## MYOM1 – Myomesin 1 in Felis catus [M3VVV1]

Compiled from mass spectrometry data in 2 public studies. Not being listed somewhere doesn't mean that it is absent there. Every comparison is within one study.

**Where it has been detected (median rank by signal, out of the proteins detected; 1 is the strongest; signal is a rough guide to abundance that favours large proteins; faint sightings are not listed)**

skeletal muscle  #83 of 2100 (1 study)
heart  #55 of 530 (1 study)
connective tissue  #110 of 1800 (1 study)